**pi047, Adenosylhomocysteinase in Schizosaccharomyces pombe**

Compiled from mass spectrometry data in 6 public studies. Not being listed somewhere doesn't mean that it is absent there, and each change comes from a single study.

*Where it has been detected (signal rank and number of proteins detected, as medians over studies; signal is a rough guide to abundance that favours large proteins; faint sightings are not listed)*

cultured cells	rank 20 of 1800 (4 studies, 10 to 66)

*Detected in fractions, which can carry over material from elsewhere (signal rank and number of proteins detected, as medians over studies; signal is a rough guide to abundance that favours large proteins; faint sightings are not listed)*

cultured cells, culture medium	rank 39 of 2800 (1 study)

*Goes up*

phosphate-free medium for 8 h vs before starvation, in Schizosaccharomyces pombe whole-cell lysates: 1.3-fold
phosphate-free medium for 12 h vs before starvation, in Schizosaccharomyces pombe whole-cell lysates: 1.4-fold